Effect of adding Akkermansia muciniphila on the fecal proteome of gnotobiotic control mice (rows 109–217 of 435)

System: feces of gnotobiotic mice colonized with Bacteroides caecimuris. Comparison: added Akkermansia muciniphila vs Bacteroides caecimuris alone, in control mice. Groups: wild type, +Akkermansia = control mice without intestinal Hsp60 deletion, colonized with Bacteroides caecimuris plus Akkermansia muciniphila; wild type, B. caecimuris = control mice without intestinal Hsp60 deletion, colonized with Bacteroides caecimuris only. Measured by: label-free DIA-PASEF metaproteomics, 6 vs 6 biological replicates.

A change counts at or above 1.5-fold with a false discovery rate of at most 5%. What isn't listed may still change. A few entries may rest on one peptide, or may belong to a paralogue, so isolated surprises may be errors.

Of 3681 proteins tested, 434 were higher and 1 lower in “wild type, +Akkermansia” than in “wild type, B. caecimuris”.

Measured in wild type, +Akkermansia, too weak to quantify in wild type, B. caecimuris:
* rplK (Large ribosomal subunit protein uL11) [B2UQY6] | 6/6 replicates
* Amuc_0200 (Methylmalonyl-CoA epimerase) [B2UM95] | 6/6 replicates
* frr (Ribosome-recycling factor) [B2UKL9] | 6/6 replicates
* rplX (Large ribosomal subunit protein uL24) [B2UQM2] | 6/6 replicates
* tpiA (Triosephosphate isomerase) [B2UP29] | 6/6 replicates
* Amuc_0548 (MotA/TolQ/ExbB proton channel) [B2UP16] | 6/6 replicates
* htpG (Chaperone protein HtpG) [B2UP42] | 6/6 replicates
* rplW (Large ribosomal subunit protein uL23) [B2UMT8] | 6/6 replicates
* purC (Phosphoribosylaminoimidazole-succinocarboxamide synthase) [B2UP00] | 6/6 replicates
* Amuc_0597 (Flavin reductase like domain-containing protein) [B2UPF7] | 5/6 replicates
* Amuc_1264 (Polyprenyl synthetase) [B2URK4] | 5/6 replicates
* rplI (Large ribosomal subunit protein bL9) [B2URE5] | 6/6 replicates
* Amuc_1074 (Sulfatase) [B2UR15] | 6/6 replicates
* Amuc_1896 (Histone family protein DNA-binding protein) [B2UNJ4] | 6/6 replicates
* Amuc_0513 (Uncharacterized protein) [B2UNY1] | 6/6 replicates
* Amuc_2077 (Polysaccharide export protein) [B2UPB5] | 6/6 replicates
* Amuc_1584 (Type II secretion system protein) [B2ULL7] | 6/6 replicates
* Amuc_0204 (Sodium ion-translocating decarboxylase, beta subunit) [B2UM99] | 6/6 replicates
* guaB (Inosine-5'-monophosphate dehydrogenase) [B2UQ38] | 6/6 replicates
* Amuc_2043 (RND efflux system, outer membrane lipoprotein, NodT family) [B2UP82] | 6/6 replicates
* rplO (Large ribosomal subunit protein uL15) [B2UQM8] | 6/6 replicates
* ilvC (Ketol-acid reductoisomerase (NADP(+))) [B2URB8] | 6/6 replicates
* Amuc_1759 (Peptidase M20) [B2UMM1] | 6/6 replicates
* nusA (Transcription termination/antitermination protein NusA) [B2UQQ4] | 6/6 replicates
* Amuc_1656 (Uncharacterized protein) [B2UM31] | 6/6 replicates
* fabH (Beta-ketoacyl-[acyl-carrier-protein] synthase III) [B2UPJ0] | 6/6 replicates
* glyA (Serine hydroxymethyltransferase) [B2UM06] | 6/6 replicates
* Amuc_1125 (UDP-glucose 4-epimerase) [B2UR66] | 6/6 replicates
* Amuc_1282 (Peptidyl-prolyl cis-trans isomerase) [B2URM2] | 6/6 replicates
* Amuc_0669 (2-alkenal reductase) [B2UPX1] | 5/6 replicates
* Amuc_2034 (Methylmalonyl-CoA carboxytransferase) [B2UP73] | 6/6 replicates
* Amuc_0392 (alpha-L-fucosidase) [B2UNB9] | 6/6 replicates
* rpsO (Small ribosomal subunit protein uS15) [B2UNB0] | 5/6 replicates
* Amuc_0355 (Secreted protein) [B2UMY8] | 6/6 replicates
* tig (Trigger factor) [B2UQZ3] | 6/6 replicates
* pnp (Polyribonucleotide nucleotidyltransferase) [B2UNA9] | 6/6 replicates
* tsf (Elongation factor Ts) [B2UPX5] | 6/6 replicates
* Amuc_0816 (Beta sliding clamp) [B2UQB4] | 6/6 replicates
* Amuc_0362 (Uncharacterized protein) [B2UMZ5] | 5/6 replicates
* Amuc_0809 (Acetolactate synthase small subunit) [B2UQA7] | 6/6 replicates
* clpP (ATP-dependent Clp protease proteolytic subunit) [B2UQZ2] | 5/6 replicates
* Amuc_1430 (50S ribosomal protein L31) [B2UKX9] | 6/6 replicates
* Amuc_0895 (Putative beta-lactamase-inhibitor-like PepSY-like domain-containing protein) [B2UQJ3] | 6/6 replicates
* Amuc_1611 (Ferredoxin) [B2ULY7] | 6/6 replicates
* rpsP (Small ribosomal subunit protein bS16) [B2UMG5] | 6/6 replicates
* Amuc_2165 (Ice-binding protein C-terminal domain-containing protein) [B2UPU4] | 6/6 replicates
* Amuc_0210 (6-phosphofructokinase) [B2UMA5] | 5/6 replicates
* Amuc_0419 (General substrate transporter) [B2UNE5] | 6/6 replicates
* Amuc_1538 (OsmC family protein) [B2ULH2] | 5/6 replicates
* atpA (ATP synthase subunit alpha) [B2UNX6] | 6/6 replicates
* Amuc_1411 (Uncharacterized protein) [B2UKW1] | 6/6 replicates
* Amuc_0703 (Alanine--glyoxylate transaminase) [B2UQ05] | 5/6 replicates
* efp (Elongation factor P) [B2UQH2] | 6/6 replicates
* Amuc_1123 (Terpene cyclase/mutase family protein) [B2UR64] | 6/6 replicates
* Amuc_0165 (Twitching motility protein) [B2ULW5] | 6/6 replicates
* Amuc_1835 (exo-alpha-sialidase) [B2UN42] | 6/6 replicates
* Amuc_1984 (Methylmalonyl-CoA mutase) [B2UNS9] | 5/6 replicates
* Amuc_0535 (Phosphoribosylformylglycinamidine synthase) [B2UP03] | 6/6 replicates
* Amuc_0003 (ABC transporter related) [B2UL61] | 5/6 replicates
* eno (Enolase) [B2URC4] | 6/6 replicates
* Amuc_0768 (Ferripyochelin binding protein (Fbp)) [B2UQ68] | 5/6 replicates
* Amuc_1190 (enoyl-[acyl-carrier-protein] reductase) [B2URD0] | 6/6 replicates
* Amuc_1473 (Uncharacterized protein) [B2UL22] | 5/6 replicates
* Amuc_1507 (Malonyl CoA-acyl carrier protein transacylase) [B2UL55] | 5/6 replicates
* rplE (Large ribosomal subunit protein uL5) [B2UQM3] | 6/6 replicates
* Amuc_1612 (NADH dehydrogenase (Quinone)) [B2ULY8] | 6/6 replicates
* glnS (Glutamine--tRNA ligase) [B2UNE7] | 6/6 replicates
* Amuc_1613 (NADH dehydrogenase (Ubiquinone) 24 kDa subunit) [B2ULY9] | 6/6 replicates
* gatB (Aspartyl/glutamyl-tRNA(Asn/Gln) amidotransferase subunit B) [B2UMA7] | 5/6 replicates
* dapB (4-hydroxy-tetrahydrodipicolinate reductase) [B2UMF1] | 6/6 replicates
* Amuc_1309 (Aldose 1-epimerase) [B2URP8] | 6/6 replicates
* Amuc_0052 (Hyalurononglucosaminidase) [B2ULA9] | 6/6 replicates
* rplV (Large ribosomal subunit protein uL22) [B2UMT4] | 5/6 replicates
* Amuc_1008 (Glycoside hydrolase family 31) [B2UQU9] | 6/6 replicates
* Amuc_1983 (methylmalonyl-CoA mutase) [B2UNS8] | 6/6 replicates
* Amuc_1869 (starch synthase) [B2UN72] | 6/6 replicates
* Amuc_0859 (Anion transporter) [B2UQF7] | 6/6 replicates
* lpxC (Multifunctional fusion protein) [B2UNL5] | 6/6 replicates
* Amuc_0451 (Sulfatase) [B2UNH7] | 6/6 replicates
* Amuc_1286 (DNA topoisomerase (ATP-hydrolyzing)) [B2URM6] | 5/6 replicates
* argJ (Arginine biosynthesis bifunctional protein ArgJ) [B2UKZ7] | 6/6 replicates
* Amuc_1053 (Outer membrane protein assembly factor BamA) [B2UQZ4] | 6/6 replicates
* recA (Protein RecA) [B2UPW5] | 6/6 replicates
* Amuc_0872 (Acetylornithine and succinylornithine aminotransferase) [B2UQH0] | 6/6 replicates
* Amuc_2126 (PEP-CTERM sorting domain-containing protein) [B2UPQ7] | 5/6 replicates
* rpsK (Small ribosomal subunit protein uS11) [B2UNG4] | 6/6 replicates
* Amuc_1120 (Glycosyl hydrolase) [B2UR61] | 6/6 replicates
* Amuc_1786 (Uncharacterized protein) [B2UMP8] | 6/6 replicates
* Amuc_1106 (Xaa-Pro aminopeptidase) [B2UR47] | 6/6 replicates
* Amuc_1751 (1,4-alpha-glucan branching enzyme) [B2UML3] | 5/6 replicates
* Amuc_1841 (Thioredoxin domain) [B2UN47] | 6/6 replicates
* pgi (Glucose-6-phosphate isomerase) [B2UNS2] | 6/6 replicates
* Amuc_0162 (DUF883 domain-containing protein) [B2ULW2] | 6/6 replicates
* Sgip1 (SH3-containing GRB2-like protein 3-interacting protein 1) [Q8VD37] from Mus musculus | 5/6 replicates
* Amuc_0730 (ATP-grasp domain-containing protein) [B2UQ32] | 6/6 replicates
* Amuc_0405 (Outer membrane chaperone Skp (OmpH)) [B2UND1] | 6/6 replicates
* Amuc_1033 (Sulfatase) [B2UQX4] | 6/6 replicates
* Amuc_0625 (exo-alpha-sialidase) [B2UPI5] | 6/6 replicates
* tdh (L-threonine 3-dehydrogenase) [B2UMC7] | 6/6 replicates
* Amuc_1947 (N-acylglucosamine 2-epimerase) [B2UNP4] | 6/6 replicates
* Amuc_2057 (Thioredoxin domain-containing protein) [B2UP96] | 6/6 replicates
* Amuc_0260 (Redoxin domain protein) [B2UMF4] | 5/6 replicates
* rpsU (Small ribosomal subunit protein bS21) [B2UNE2] | 6/6 replicates
* Amuc_0969 (Galactokinase) [B2UQR6] | 5/6 replicates
* rpoA (DNA-directed RNA polymerase subunit alpha) [B2UL53] | 6/6 replicates
* rpsN (Small ribosomal subunit protein uS14) [B2UP25] | 6/6 replicates
* Amuc_2167 (oligopeptidase A) [B2UPU6] | 6/6 replicates
* aspS (Aspartate--tRNA(Asp/Asn) ligase) [B2UKU7] | 6/6 replicates
* nuoI (NADH-quinone oxidoreductase subunit I) [B2ULY5] | 6/6 replicates